Title: Cricetulus griseus Abcf1 (ATP-binding cassette sub-family F member 1-like protein) [A0A061INL5]

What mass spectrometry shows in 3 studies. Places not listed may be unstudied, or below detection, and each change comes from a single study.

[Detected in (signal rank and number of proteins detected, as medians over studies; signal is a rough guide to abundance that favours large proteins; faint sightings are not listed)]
  CHO cells | no. 170 of 1100 (1 study)
  CHO-K1 cells | no. 220 of 820 (2 studies, 200 to 250)

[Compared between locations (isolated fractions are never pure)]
  small extracellular vesicles vs microvesicles, late death phase [Cricetulus griseus CHO-K1 cells]: quantified only in MV late death (n=2)
  small extracellular vesicles vs soluble host cell protein, late death phase [Cricetulus griseus CHO-K1 cells]: quantified only in HCP late death (n=2)